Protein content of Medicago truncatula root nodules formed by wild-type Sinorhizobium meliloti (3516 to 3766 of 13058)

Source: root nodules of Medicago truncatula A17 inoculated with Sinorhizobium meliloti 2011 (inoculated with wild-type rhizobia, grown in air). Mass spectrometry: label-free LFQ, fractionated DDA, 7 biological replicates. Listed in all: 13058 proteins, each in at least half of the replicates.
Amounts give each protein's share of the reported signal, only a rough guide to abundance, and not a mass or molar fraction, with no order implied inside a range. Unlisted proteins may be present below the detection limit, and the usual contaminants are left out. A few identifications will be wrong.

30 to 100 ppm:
11405207 (O-glycosyl hydrolase family 17 protein); 11405526 (Embryonic abundant-like protein); 11406591 (N-carbamoylputrescine amidohydrolase, putative); 11406805 (Putative nucleotide-binding alpha-beta plait domain, RNPS1, RNA recognition); 11406894 (Enoyl-CoA hydratase/isomerase family protein); 11407143 (Anticodon-binding domain protein); 11408162 (Flavanone-3-hydroxylase); 11409020 (AML5); 11409048 (Dirigent protein); 11409527 (Benzyl alcohol O-benzoyltransferase); 11410333 (Long-chain-fatty-acid CoA ligase (AMP-forming)); 11410877 (Glycoside hydrolase family 1 protein); 11411331 (Cysteine-rich RLK (Receptor-like kinase) protein); 11411552 (40S ribosomal protein S4); 11413486 (Hydroxyproline-rich glycoprotein family protein, putative); 11414012 (Argininosuccinate synthase).
11414015 (GRAS family transcription factor); 11414304 (HXXXD-type acyl-transferase family protein); 11414567 (IQ calmodulin-binding motif protein); 11414595 (Calcium-dependent lipid-binding (CaLB domain) family protein); 11415137 (Putative transcription factor WD40-like family); 11415330 (Phosphatidylinositol 4-kinase alpha); 11415778 (Cytochrome P450 family protein); 11416106 (UDP-glucose 6-dehydrogenase); 11416123 (DNA-binding protein); 11418000 (Eukaryotic translation initiation factor 2 alpha); 11418281 (NADPH:quinone oxidoreductase-like protein); 11418463 (Enoyl-CoA hydratase/delta3,5-delta2,4-dienoyl-CoA isomerase); 11418634 (Poly(RC)-binding-like protein); 11418834 (Phospho-2-dehydro-3-deoxyheptonate aldolase); 11419142 (Chromoplast lycopene beta-cyclase); 11419198 (Defective in exine formation protein).
11419264 (Armadillo/beta-catenin-like repeat protein); 11420018 (Transmembrane protein, putative); 11420271 (Putative LSM domain-containing protein); 11421234 (Phosphotransferase); 11422394 (Plant invertase/pectin methylesterase inhibitor); 11422645 (Dihydroxyacid dehydratase); 11422858 (Uncharacterized protein); 11424015 (Exocyst complex subunit SEC6, putative); 11424145 (BAG domain-containing protein); 11424678 (Plastid transketolase); 11425204 (Dirigent protein); 11425396 (EARLY responsive TO dehydration protein, putative); 11425490 (Ammonium transporter); 11426099 (Cell cycle control protein crooked neck protein, putative); 11426151 (Prohibitin); 11427124 (Fungal proteinase A, aspartic proteinase superfamily protein).
11428063 (DNA-directed RNA polymerase subunit beta); 11428245 (Inositol-tetrakisphosphate 1-kinase); 11428337 (Peroxidase); 11428747 (Caffeic acid O-methyltransferase); 11428926 (Terpene cyclase/mutase family member); 11429237 (GT2); 11429389 (FeS assembly protein SufD); 11429823 (Vacuolar protein sorting-associated protein 29); 11429879 (Polyadenylate-binding protein RBP47B); 11430971 (Dolichyl-diphosphooligosaccharide--protein glycosyltransferase subunit DAD1); 11430972 (Putative NAD(P)-binding domain-containing protein); 11431134 (Cytochrome P450 family protein); 11431484 (Glycosyltransferase); 11431985 (Protein arginine N-methyltransferase); 11432815 (Pectinesterase); 11432918 (ADP/ATP carrier protein).
11433048 (Annexin); 11433285 (Xyloglucanase-specific endoglucanase inhibitor protein); 11433954 (Peptidyl-prolyl cis-trans isomerase); 11434031 (VHS domain plant protein); 11434169 (ATP-dependent Clp protease proteolytic subunit); 11434980 (Calcium-binding EF hand protein); 11436034 (DNA-directed RNA polymerase subunit beta); 11436233 (ATP-dependent Clp protease proteolytic subunit); 11436249 (Receptor-like kinase); 11437981 (LisH/CRA/RING-U-box protein); 11438657 (DNA-directed RNA polymerase II); 11438791 (Phospholipid scramblase); 11439352 (PAP fibrillin); 11440944 (Long-chain acyl-CoA synthetase); 11441407 (Alcohol dehydrogenase zinc-binding domain protein); 11442062 (Pectin acetylesterase).
11442199 (LysM receptor kinase K1B); 11442219 (Uncharacterized protein); 11442633 (GRAM domain protein/ABA-responsive-like protein); 11443440 (Glycoprotein 3-alpha-L-fucosyltransferase A); 11443524 (Acyl-peptide hydrolase-like protein); 11443966 (Annexin D8); 11443981 (Flowering time control FY-like protein); 11445764 (Peptidyl-prolyl cis-trans isomerase); 11446209 (Serine/Threonine kinase, plant-type protein, putative); 11446405 (Import receptor subunit TOM20); 25480791 (DUF4057 family protein); 25481899 (Glucan endo-1,3-beta-glucosidase-like protein); 25482489 (Putative nicotinate-nucleotide diphosphorylase (Carboxylating)); 25482617 (Hydroxyproline-rich glycoprotein family protein); 25483257 (Cleavage and polyadenylation specificity factor subunit 2); 25485397 (Glycosyltransferase).
25485573 (Nucleic acid-binding, OB-fold-like protein); 25486003 (Uncharacterized protein); 25486130 (Membrane-associated salt-inducible protein); 25487066 (CTC-interacting domain protein); 25487305 (Branched-chain-amino-acid aminotransferase-like protein); 25487729 (Putative small GTPase superfamily, P-loop containing nucleoside triphosphate hydrolase); 25488009 (4-coumarate:CoA ligase-like protein); 25488112 (PP1/PP2A phosphatase pleiotropic regulator PRL1); 25488179 (Pentatricopeptide (PPR) repeat protein); 25489009 (Uncharacterized protein); 25490148 (Cytoplasmic-like arginine-tRNA ligase); 25490218 (AP-4 complex subunit mu-1); 25490327 (RING-type E3 ubiquitin transferase); 25493662 (Putative DNA polymerase III, subunit gamma/ tau, replication factor C); 25493685 (31 kDa ribonucleoprotein); 25493802 (Calmodulin-domain kinase CDPK protein).
25494456 (DnaJ heat shock amino-terminal domain protein); 25494472 (C2 domain protein); 25495155 (50S ribosomal protein L7/L12); 25495282 (Transmembrane protein, putative); 25495350 (Malonyl-CoA:isoflavone 7-O-glucoside malonyltransferase); 25496184 (Putative vacuolar protein sorting-associated protein Ist1); 25496973 (Import inner membrane translocase subunit TIM22); 25497640 (PPR containing plant protein); 25498170 (DUF538 family protein); 25499686 (Ankyrin repeat protein); 25499717 (L-allo-threonine aldolase-like protein); 25499808 (NADP-dependent alkenal double bond reductase); 25499931 (Metacaspase-like protein); 25500148 (Alpha/beta fold hydrolase); 25501143 (Pathogenesis-related protein bet V I family protein); 25502012 (SUMO-activating enzyme 1A transcript protein).
25502249 (Serine/Threonine kinase family protein); 25502321 (COP9 signalosome complex subunit 1); 25502506 (Plastocyanin-like domain protein); A0A072THU6 (Glutamine cyclotransferase); A0A072TKH0 (Glutamyl-tRNA synthetase); A0A072TRX4 (Anthranilate phosphoribosyltransferase); A0A072TW90 (3-oxo-5-alpha-steroid 4-dehydrogenase); A0A072U6L1 (Translation initiation factor eIF-2B delta subunit); A0A072UEM3 (Trafficking protein particle complex protein); A0A072UHJ0 (Ubiquitin-specific protease family C19 protein); A0A072UMJ2 (Multi-copper oxidase-like protein); A0A072UNZ9 (Epoxide hydrolase-like protein); A0A072UV45 (Flavonol synthase/flavanone 3-hydroxylase); A0A072UYP6 (Actin filament bundling protein P-115-ABP); A0A072V1N4 (CHD3-type chromatin-remodeling factor pickle protein); A0A072VA76 (Phototropic-responsive NPH3 family protein).
A0A072VG20 (Putative UDP-arabinose 4-epimerase); A0A072VGP8 (Transmembrane protein, putative); A0A072VK70 (Eukaryotic-type carbonic anhydrase); A0A072VPQ7 (GYF domain protein); A0A072VTS4 (Structural maintenance of chromosomes protein); A0A072VTY6 (Calmodulin-domain kinase CDPK protein); A0A072W222 (Dual specificity phosphatase domain protein); aniA (Carbon flux regulator (Polyhydroxyalkanoate and exopolysaccharide biosynthesis transcriptional regulator)) from Sinorhizobium meliloti; ccd1 (Carotenoid 9,10(9,10)-cleavage dioxygenase 1); cysK1 (putative cysteine synthase A (O-acetylserine sulfhydrylase A) protein) from Sinorhizobium meliloti; dak (Putative dihydroxyacetone (glycerone) kinase) from Sinorhizobium meliloti; dapB (putative dihydrodipicolinate reductase) from Sinorhizobium meliloti; dld (Putative D-lactate dehydrogenase (cytochrome) protein) from Sinorhizobium meliloti; dnaE1 (putative DNA polymerase III,alpha chain) from Sinorhizobium meliloti; dnaX (Putative DNA polymerase III subunit TAU protein) from Sinorhizobium meliloti; fhuA2 (Putative ferrichrome-iron receptor precursor protein) from Sinorhizobium meliloti.
G7I3D6 (Putative Rab-GTPase-TBC domain-containing protein); G7I5D0 (High affinity inorganic phosphate transporter); G7I7R8 (Vacuolar protein sorting-associated protein 35); G7I9V5 (Cytokinin riboside 5-monophosphate phosphoribohydrolase); G7ICJ3 (Serine/threonine-protein phosphatase); G7IKX8 (Membrane protein type I, putative); G7ILA2 (Phosphatidylserine decarboxylase proenzyme 2); G7J0U5 (Alpha-N-acetylglucosaminidase family protein); G7J6G8 (Putative transcription factor MYB/SANT family); G7JFN2 (Cinnamoyl-CoA reductase); G7JGV7 (Glycerol kinase-like protein); G7JHQ3 (2OG-Fe(II) oxygenase family oxidoreductase); G7JHR8 (Putative mitochondrial biogenesis protein AIM24); G7JS72 (Stress responsive A/B barrel domain protein); G7JTF5 (Aldo/keto reductase family oxidoreductase); G7K3N3 (Lactoylglutathione lyase/glyoxalase I family protein).
G7K5W0 (Putative cadmium-transporting ATPase); G7K8J3 (Peptide methionine sulfoxide reductase family protein); G7KEI3 (Putative thioredoxin-like ferredoxin); G7KEN0 (Nup133/Nup155-like nucleoporin); G7KUI6 (Adenylosuccinate lyase); G7L1Q2 (Nuclear transcription factor Y subunit B); G7L7F0 (Phosphotransferase); G7LIE7 (2OG-Fe(II) oxygenase family oxidoreductase); G8A2L9 (DnaJ heat shock family protein); GBP1 (Beta-glucan-binding protein 1); Glb1-1 (Anaerobic nitrite reductase Glb1-1); groEL4 (60 KD chaperonin B (GroEL) protein) from Sinorhizobium meliloti; gyaR (putative glyoxylate reductase) from Sinorhizobium meliloti; hemH (putative ferrochelatase) from Sinorhizobium meliloti; I3SJZ9 (HR-like lesion-inducing protein); ID:35918812 (Metallo-beta-lactamase superfamily protein) from Sinorhizobium meliloti.
ID:35965527 (Putative transmembrane protein) from Sinorhizobium meliloti; ID:35965767 (Putative protease IV transmembrane protein) from Sinorhizobium meliloti; ID:35965819 (Putative transcriptional regulator) from Sinorhizobium meliloti; ID:35966005 (Putative periplasmic binding ABC transporter) from Sinorhizobium meliloti; ID:35966291 (hypothetical protein) from Sinorhizobium meliloti; ID:35966799 (putative signal peptide protein) from Sinorhizobium meliloti; ID:35966965 (putative transmembrane protein) from Sinorhizobium meliloti; ID:35967153 (Hypothetical protein) from Sinorhizobium meliloti; ID:35967513 (Putative oxobutyric acid and 3-methyl oxovaleric acid ABC transporter,periplasmic solute-binding component) from Sinorhizobium meliloti; ID:35967782 (Putative protease inhibitor) from Sinorhizobium meliloti; ID:35967867 (Putative ABC-transporter ATP-binding protein) from Sinorhizobium meliloti; ID:35967894 (hypothetical protein) from Sinorhizobium meliloti; ID:35967900 (hypothetical protein) from Sinorhizobium meliloti; ID:35968351 (hypothetical protein) from Sinorhizobium meliloti; ID:35968544 (Putative spermidine/putrescine-binding periplasmic ABC transporter) from Sinorhizobium meliloti; ID:35968833 (Hypothetical protein) from Sinorhizobium meliloti.
ID:35968900 (Hypothetical protein signal peptide) from Sinorhizobium meliloti; ID:35968946 (Putative low specificity L-threonine aldolase) from Sinorhizobium meliloti; ID:35969168 (hypothetical protein) from Sinorhizobium meliloti; ID:35973258 (putative transmembrane protein) from Sinorhizobium meliloti; ID:35973339 (Putative amino acid-binding periplasmic (signal peptide) ABC transporter) from Sinorhizobium meliloti; ID:35973372 (Putative amino acid-binding periplasmic ABC transporter) from Sinorhizobium meliloti; ispG (putative 4-hydroxy-3-methylbut-2-en-1-yl diphosphate synthase) from Sinorhizobium meliloti; MTR_1g044155 (AT hook motif DNA-binding family protein); MTR_1g049120 (PWWP domain protein); MTR_1g055035 (Nodule Cysteine-Rich (NCR) secreted peptide); MTR_1g067530 (UDP-glucuronic acid decarboxylase); MTR_1g085070 (Pectin acetylesterase); MTR_2g096370 (ATP synthase 6 kDa subunit); MTR_2g099950 (Cell-wall invertase); MTR_3g037570 (Peptidyl-prolyl cis-trans isomerase); MTR_3g075180 (Callose synthase-like protein).
MTR_3g106420 (Flotillin-like); MTR_4g093750 (Dynamin 3A-like protein); MTR_4g094672 (3(2),5-bisphosphate nucleotidase); MTR_5g004600 (Chaperone protein dnaJ, putative); MTR_5g007050 (Nucleotide-diphospho-sugar transferase superfamily protein); MTR_5g092720 (OTU-like cysteine protease); MTR_6g057520 (Nodule Cysteine-Rich (NCR) secreted peptide); MTR_6g466410 (Nodule Cysteine-Rich (NCR) secreted peptide); MTR_7g088470 (Alpha-L-arabinofuranosidase-like protein); MTR_8g063380 (Vacuolar sorting-associated-like protein); MTR_8g080380 (Microsomal signal peptidase 12 kDa protein); MTR_8g468530 (Ubiquitin-conjugating enzyme); murD (putative UDP-N-acetylmuramoylalanine--D-glutamate ligase) from Sinorhizobium meliloti; nadE2 (Putative NH3-dependent NAD+ synthetase) from Sinorhizobium meliloti; ndvB (Beta-(1,2)-glucan production associated transmembrane protein) from Sinorhizobium meliloti; ntrY (putative nitrogen regulation transmembrane protein) from Sinorhizobium meliloti.
pheA (Putative prephenate dehydratase) from Sinorhizobium meliloti; proC (putative pyrroline-5-carboxylate reductase) from Sinorhizobium meliloti; radA (Putative DNA repair protein) from Sinorhizobium meliloti; ragA (putative response regulator) from Sinorhizobium meliloti; rpiB (Putative ribose 5-phosphate isomerase B) from Sinorhizobium meliloti; rpsU1 (30S ribosomal protein S21) from Sinorhizobium meliloti; surE (5-nucleotidase SurE) from Sinorhizobium meliloti; trpF (putative N-5-phosphoribosylanthranilate isomerase) from Sinorhizobium meliloti; trxB (putative thioredoxin reductase) from Sinorhizobium meliloti; ubiG (Putative 3-demethylubiquinone-9 3-methyltransferase) from Sinorhizobium meliloti; znuA (putative high-affinity zinc uptake system ABC transporter) from Sinorhizobium meliloti.